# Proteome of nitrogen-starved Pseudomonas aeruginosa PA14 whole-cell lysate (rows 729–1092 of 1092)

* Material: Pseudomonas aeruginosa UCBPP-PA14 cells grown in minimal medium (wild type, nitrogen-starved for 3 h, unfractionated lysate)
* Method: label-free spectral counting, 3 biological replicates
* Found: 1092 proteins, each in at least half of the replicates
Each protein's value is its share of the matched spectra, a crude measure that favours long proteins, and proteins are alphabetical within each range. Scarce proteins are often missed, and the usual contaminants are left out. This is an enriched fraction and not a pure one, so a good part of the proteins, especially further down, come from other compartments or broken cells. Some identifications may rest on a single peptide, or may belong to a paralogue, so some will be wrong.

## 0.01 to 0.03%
gene,name
aceK,Isocitrate dehydrogenase kinase/phosphatase
ackA,Acetate kinase
adhC,S-(hydroxymethyl)glutathione dehydrogenase
aefA,Putative small-conductance mechanosensitive channel protein
aguA,Agmatine deiminase
aldH,Putative aldehyde dehydrogenase
algU,RNA polymerase sigma factor
arcB,Ornithine carbamoyltransferase
aroC,Chorismate synthase
betB,Betaine aldehyde dehydrogenase
braF,Branched-chain amino acid transport protein BraF
braG,High-affinity branched-chain amino acid transport ATP-binding protein
btuB,Putative tonB-dependent receptor
cbrB,Two-component response regulator CbrB
ccmE,Cytochrome c-type biogenesis protein CcmE
cheZ,Protein phosphatase CheZ
chpC,Putative chemotaxis protein methyltransferase CheR
cobW,Putative cobalamin biosynthesis protein cobW
copR,Putative two-component response regulator
coxB,Cytochrome c oxidase subunit 2
cpbD,Chitin-binding protein CbpD
cyaY,Iron-sulfur cluster assembly protein CyaY
cysE,Serine O-acetyltransferase
cysH,Adenosine 5'-phosphosulfate reductase
cysM,Cysteine synthase
czcC,"Cobalt/zinc/cadmium efflux RND transporter, outer membrane protein, CzcC family"
czrR,Putative DNA-binding heavy metal response regulator
dapE,Succinyl-diaminopimelate desuccinylase
dapF,Diaminopimelate epimerase
dctD,Putative C4-dicarboxylate transport transcriptional regulatory protein
ddlB,D-alanine--D-alanine ligase
dnaA,Chromosomal replication initiator protein DnaA
dnaQ,DNA polymerase III subunit epsilon
dppA1,Di/tripeptide-binding protein 1
dut,Deoxyuridine 5'-triphosphate nucleotidohydrolase
edaA,2-keto-3-deoxy-6-phosphogluconate aldolase
edd,Phosphogluconate dehydratase
engB,Probable GTP-binding protein EngB
eutB,"Ethanolamine ammonia-lyase large subunit, EutB"
eutC,Ethanolamine ammonia-lyase small subunit
exbD,Putative biopolymer transport protein
fabI,Enoyl-[acyl-carrier-protein] reductase
fadA,3-ketoacyl-CoA thiolase
fbpA,"Putative iron ABC transporter, periplasmic iron-binding protein"
fdx2,Ferredoxin (2Fe-2S)
fdxA,Ferredoxin
fimX,Uncharacterized protein
fis,DNA-binding protein Fis
flgN,Putative export chaperone involved in flagellar synthesis
fliM,Flagellar motor switch protein FliM
fnr-2,Putative ferredoxin--NADP+ reductase
folP,Dihydropteroate synthase
ftsY,Signal recognition particle receptor FtsY
fumC2,Fumarate hydratase class II
gacA,Response regulator GacA
gcd,Glucose dehydrogenase
gcvH2,Glycine cleavage system H protein
gcvT1,Aminomethyltransferase
gcvT2,Glycine cleavage system protein T2
glmU,Bifunctional protein GlmU
gloA1,Lactoylglutathione lyase
gloA3,Lactoylglutathione lyase
gmhA,Phosphoheptose isomerase
gmk,Guanylate kinase
gpFI,Putative prophage major tail sheath protein
grx,Glutaredoxin
gshA,Glutamate--cysteine ligase
gshB,Glutathione synthetase
gsp69,Probable oxidoreductase
hchA,Protein/nucleic acid deglycase HchA
helX,Probable thioredoxin
hemH,Ferrochelatase
hflD,High frequency lysogenization protein HflD homolog
hfq,RNA-binding protein Hfq
hisB,Imidazoleglycerol-phosphate dehydratase
hisC1,Histidinol-phosphate aminotransferase
hisE,Phosphoribosyl-ATP pyrophosphatase
hisF,Imidazole glycerol phosphate synthase subunit HisF
hisH1,Imidazole glycerol phosphate synthase subunit HisH
hscB,Co-chaperone protein HscB homolog
hutG,N-formylglutamate amidohydrolase
icsA,Iron-binding protein IscA
ilvA1,L-threonine dehydratase
ispF,"2-C-methyl-D-erythritol 2,4-cyclodiphosphate synthase"
ispH,4-hydroxy-3-methylbut-2-enyl diphosphate reductase
kdsA,2-dehydro-3-deoxyphosphooctonate aldolase
kdsB,3-deoxy-manno-octulosonate cytidylyltransferase
kgtP,Putative MFS dicarboxylate transporter
ksgA,Ribosomal RNA small subunit methyltransferase A
kynB,Kynurenine formamidase
lasI,Acyl-homoserine-lactone synthase
lepB,Signal peptidase I
ligA,DNA ligase
lolC,"Putative lipoprotein releasing system, permease protein"
lpxB,Lipid-A-disaccharide synthase
lrp,Leucine responsive regulatory protein
ltaA,L-threonine aldolase
mazG,Uncharacterized protein
merP,Periplasmic mercury ion-binding protein
metXS,Homoserine O-succinyltransferase
metZ,O-succinylhomoserine sulfhydrylase
miaB,tRNA-2-methylthio-N(6)-dimethylallyladenosine synthase
mltG,Endolytic murein transglycosylase
mmsA,Putative aldehyde dehydrogenase
mnmA,tRNA-specific 2-thiouridylase MnmA
moaB2,Molybdenum cofactor biosynthesis protein B
moaC,Cyclic pyranopterin monophosphate synthase
motA,Chemotaxis protein MotA
moxR,Putative methanol dehydrogenase regulatory protein
msbA,Lipid A export ATP-binding/permease protein MsbA
mucB,Negative regulator for alginate biosynthesis MucB
mutL,DNA mismatch repair protein MutL
mutM,Formamidopyrimidine-DNA glycosylase
nadC,Nicotinate-nucleotide pyrophosphorylase
nagZ,Beta-hexosaminidase
nhaB,Na(+)/H(+) antiporter NhaB
nrdR,Transcriptional repressor NrdR
nudE,Putative DP compound hydrolase
nuoH,NADH-quinone oxidoreductase subunit H
nuoM,NADH dehydrogenase I chain M
nusB,Transcription antitermination protein NusB
omlA,Outer membrane protein assembly factor BamE
opgH,Glucans biosynthesis glucosyltransferase H
PA14_00120,Putative 2-OH-lauroyltransferase
PA14_00480,DUF1161 domain-containing protein
PA14_01240,Carbonic anhydrase
PA14_01830,Adenine deaminase
PA14_01940,Putative RND efflux membrane fusion protein
PA14_03370,Zinc-ribbon domain-containing protein
PA14_03490,Alkyl hydroperoxide reductase AhpD
PA14_03860,Putative glutamine synthetase
PA14_04040,DUF2059 domain-containing protein
PA14_04300,DUF1508 domain-containing protein
PA14_04690,Multidrug transporter
PA14_04870,Putative peptidase
PA14_05050,dITP/XTP pyrophosphatase
PA14_05230,Probable cystathionine gamma-lyase
PA14_05970,Retropepsin-like aspartic endopeptidase domain-containing protein
PA14_06990,Putative exported protein
PA14_07030,Putative cytochrome c
PA14_07550,GatB/YqeY domain-containing protein
PA14_07660,UPF0229 protein PA14_07660
PA14_08460,Putative 2-nitropropane dioxygenase
PA14_11010,DUF2218 domain-containing protein
PA14_11320,DUF2796 domain-containing protein
PA14_11650,FecR domain-containing protein
PA14_11810,Putative aldehyde dehydrogenase
PA14_11890,Oxidoreductase
PA14_11910,MaoC-like domain-containing protein
PA14_12110,UPF0250 protein PA14_12110
PA14_12370,Sel1 repeat family protein
PA14_12570,Probable AsnC-family transcriptional regulator
PA14_12780,Probable two-component response regulator
PA14_13580,Putative ABC-type proline/glycine betaine transpor
PA14_13600,Putative binding protein component of ABC transpor
PA14_14270,"Putative hydrolase, isochorismatase family"
PA14_14810,Fe-S assembly protein IscX
PA14_14860,HTH cro/C1-type domain-containing protein
PA14_15120,Putative membrane or periplasmic protein
PA14_15350,Putative integrase
PA14_15860,Putative NUDIX hydrolase
PA14_16140,DUF2170 family protein
PA14_16260,"Putative oxidoreductase, FAD/FMN-binding"
PA14_16330,WG repeat-containing protein
PA14_16970,"Putative arsenate reductase, glutaredoxin family"
PA14_18070,Putative periplasmic metal-binding protein
PA14_18590,UPF0246 protein PA14_18590
PA14_18810,HOASN domain-containing protein
PA14_18860,Methyltranfer_dom domain-containing protein
PA14_19030,DUF4349 domain-containing protein
PA14_19450,UPF0502 protein PA14_19450
PA14_20080,Putative membrane protein
PA14_20700,Putative glycosyltransferase
PA14_20770,STAS-domain containing protein PA14_20770
PA14_20800,Putative histidine-containing phosphotransfer (HPt) domain
PA14_21900,Putative HAD-superfamily hydrolase
PA14_22470,"Putative transcriptional regulator, LysR family"
PA14_22870,Uncharacterized protein
PA14_23210,Putative phosphoglycolate phosphatase
PA14_23630,Putative thioesterase
PA14_24700,DUF469 domain-containing protein
PA14_24770,DUF883 domain-containing protein
PA14_25130,PasA protein
PA14_25490,Putative tolQ-type transport protein
PA14_25800,"Putative transcriptional regulator, TetR family"
PA14_26540,PBPb domain-containing protein
PA14_27230,"Putative transcriptional regulator, MarR family"
PA14_27560,Putative ATPase
PA14_27570,Putative GAF domain-containing protein
PA14_27950,Putative anti-anti-sigma factor
PA14_30090,Putative acyltransferase
PA14_30100,JmjC domain-containing protein
PA14_30980,Secreted protein
PA14_31800,Putative sodium:alanine symporter
PA14_32280,Immunity protein Imm33 domain-containing protein
PA14_32420,Putative Zn-dependent oxidoreductase
PA14_32890,Lipoprotein YgdI/YgdR-like SH3-like domain-containing protein
PA14_36020,Paraquat-inducible protein B
PA14_38080,Putative cysteine proteases
PA14_40070,Putative glutathione S-transferase
PA14_40780,DUF934 domain-containing protein
PA14_41160,Putative ATP-binding component of ABC transporter
PA14_41420,PHB domain-containing protein
PA14_41690,Retropepsin-like aspartic endopeptidase domain-containing protein
PA14_41730,ATP-grasp domain-containing protein
PA14_41930,Putative acetyltransferase
PA14_41980,Lipoprotein
PA14_42150,Alpha-E domain-containing protein
PA14_43600,Putative thioesterase
PA14_44430,FixH family protein
PA14_44780,Putative transcriptional regulator
PA14_47490,Putative enzyme
PA14_48710,DUF1857 family protein
PA14_48750,Putative redox protein
PA14_49660,SCP domain-containing protein
PA14_49900,Probable outer membrane protein
PA14_50500,Acetyl-CoA carboxylase alpha subunit
PA14_51480,HPt domain-containing protein
PA14_51570,Uncharacterized protein
PA14_52350,DUF2156 domain-containing protein
PA14_52930,Probable transcriptional regulator
PA14_53160,DSBA domain-containing protein
PA14_53590,Uncharacterized protein
PA14_55710,Putative lipoate-protein ligase
PA14_56090,Transmembrane protein
PA14_56370,Putative amidase/protease
PA14_56850,Putative lipoprotein
PA14_57040,DUF2470 domain-containing protein
PA14_57060,Peptide chain release factor RF-3
PA14_57110,Putative mechanosensitive ion channel family protein
PA14_57600,"Putative oxidoreductase, aldo/keto reductase famil"
PA14_57740,GTP cyclohydrolase 1 type 2 homolog
PA14_57850,MlaD domain-containing protein
PA14_57870,Putative toluene tolerance ABC efflux transporter
PA14_57900,3-deoxy-D-manno-octulosonate 8-phosphate phosphatase KdsC
PA14_57970,Nucleotide-binding protein PA14_57970
PA14_58300,Putative DNA-binding response regulator
PA14_59050,Nucleoid-associated protein PA14_59050
PA14_59840,Uncharacterized protein
PA14_59845,DUF2845 domain-containing protein
PA14_60270,Putative Glycine/D-amino acid oxidases
PA14_60410,CreA protein
PA14_60920,Putative cobalamin synthesis protein/P47K family protein
PA14_63280,Putative transcriptional regulator
PA14_64300,Putative ATP-binding component of ABC transporter
PA14_64440,Oxaloacetate decarboxylase
PA14_64840,Putative oxidoreductase
PA14_64930,Putative ADP-ribose pyrophosphatase
PA14_65570,Histidine kinase
PA14_66120,Spore protein YkvP/CgeB glycosyl transferase-like domain-containing protein
PA14_66480,Putative ATPase nvolved in chromosome partitioning
PA14_66890,Polyhydroxyalkanoic acid system protein
PA14_67030,"Putative amino acid ABC transporter, ATP-binding protein"
PA14_67540,Methyltransf_25 domain-containing protein
PA14_67620,Secreted protein
PA14_67860,Putative ABC-type amino acid transporter
PA14_68280,Probable dicarboxylate transporter
PA14_69030,Cell division protein ZapA
PA14_69700,DUF484 family protein
PA14_69980,Putative transcriptional regulator
PA14_70050,DUF1318 domain-containing protein
PA14_70360,DUF4124 domain-containing protein
PA14_70550,Putative epimerase
PA14_71000,"Putative lycine betaine/L-proline ABC transporter, ATP-binding subunit"
PA14_71030,"Putative glycine betaine/L-proline ABC transporter, periplasmic component"
PA14_71570,Putative glucose-6-phosphate 1-epimerase
PA14_71780,"Putative transcriptional regulator, RpiR family"
PA14_72050,Methyltransf_11 domain-containing protein
PA14_72400,Putative N-acetylmuramoyl-L-alanine amidase family protein
PA14_73120,Putative periplasmic transport protein
panB2,3-methyl-2-oxobutanoate hydroxymethyltransferase 2
panE,2-dehydropantoate 2-reductase
pcm,Protein-L-isoaspartate O-methyltransferase
pepP,Aminopeptidase P
pgi,Glucose-6-phosphate isomerase
phaC2,Poly(3-hydroxyalkanoic acid) synthase 2
phaI,Putative poly(Hydroxyalcanoate) granule associated protein
pheC,Cyclohexadienyl dehydratase
phnA,Putative alkylphosphonate uptake protein
phnC2,Phosphonates import ATP-binding protein PhnC 2
phoP,Two-component response regulator PhoP
phzB2,Phenazine biosynthesis protein PhzB 2
pilM,Type 4 fimbrial biogenesis protein PilM
pilP,Type 4 fimbrial biogenesis protein PilP
pilR,Two-component response regulator PilR
pilT,Twitching motility protein PilT
pilU,Twitching motility protein PilU
pitA,Phosphate transporter
plsB,Glycerol-3-phosphate acyltransferase
potA,Spermidine/putrescine import ATP-binding protein PotA
pqsE,Quinolone signal response protein
pqsL,Putative FAD-dependent monooxygenase
prmB,50S ribosomal protein L3 glutamine methyltransferase
proC,Pyrroline-5-carboxylate reductase
psd,Phosphatidylserine decarboxylase proenzyme
psfA,Putative glutathione S-transferase
pta,Phosphate acetyltransferase
pth,Peptidyl-tRNA hydrolase
purK,N5-carboxyaminoimidazole ribonucleotide synthase
purU1,Formyltetrahydrofolate deformylase
putP,Sodium/proline symporter
pydA,Putative dihydroorotate dehydrogenase
pyrD,Dihydroorotate dehydrogenase (quinone)
pyrE,Orotate phosphoribosyltransferase
pyrR,Bifunctional protein PyrR
rhdA,Sulfurtransferase
rhlR,Acylhomoserine lactone dependent transcriptional regulator
ribC,Riboflavin synthase alpha chain
rimP,Ribosome maturation factor RimP
rlmJ,Ribosomal RNA large subunit methyltransferase J
rluC,Pseudouridine synthase
rmlC,"dTDP-4-dehydrorhamnose 3,5-epimerase"
rnt,Ribonuclease T
rph,Ribonuclease PH
rpmA,Large ribosomal subunit protein bL27
rpmB,Large ribosomal subunit protein bL28
rpmD,Large ribosomal subunit protein uL30
rpmG,50S ribosomal protein L33
rpmJ1,Large ribosomal subunit protein bL36A
rpoS,RNA polymerase sigma factor RpoS
rpoZ,DNA-directed RNA polymerase subunit omega
rppH,RNA pyrophosphohydrolase
rsmG,Ribosomal RNA small subunit methyltransferase G
rsmI,Ribosomal RNA small subunit methyltransferase I
slyA,"Putative transcriptional regulator, MarR family"
slyD,Peptidyl-prolyl cis-trans isomerase
sohB,Putative protease
spuC,Putrescine aminotransferase
spuE,Polyamine transport protein
spuG,Polyamine transport protein PotH
srmB,Putative ATP-dependent RNA helicase
sstT,Serine/threonine transporter SstT
sun,Putative tRNA and rRNA cytosine-C5-methylases
surE,5'-nucleotidase SurE
thiC,Phosphomethylpyrimidine synthase
thiG,Thiazole synthase
thyA,Thymidylate synthase
tmk,Thymidylate kinase
tpiA,Triosephosphate isomerase
trmB,tRNA (guanine-N(7)-)-methyltransferase
trmJ,tRNA (cytidine/uridine/adenosine-2'-O-)-methyltransferase TrmJ
trpC,Indole-3-glycerol phosphate synthase
upp,Uracil phosphoribosyltransferase
vapI,Putative virulence-associated protein
waaF,Heptosyltransferase II
waaP,Lipopolysaccharide core heptose(I) kinase
wapQ,Putative heptose kinase WapQ
wbpM,Nucleotide sugar epimerase/dehydratase WbpM
yadF,Carbonic anhydrase
yadG,"Putative ABC transporter, ATP-binding protein"
ybdL,Putative aminotransferase
ybiT,Putative ATP-binding component of ABC transporter
ycgM,Putative fumarylacetoacetate hydrolase family protein
yciI,Putative cytoplasmic protein
ydjA,Putative nitroreductase family protein
yfdZ,Putative aminotransferase
yicC,Putative alpha helix protein
yigN,Putative rhodanese-like domain protein
yjfH,23S rRNA (guanosine-2'-O-)-methyltransferase RlmB
yjgP,Putative permease
yjgR,AAA domain-containing protein
yqjC,Putative exported protein
yrbH,Arabinose 5-phosphate isomerase
zwf,Glucose-6-phosphate 1-dehydrogenase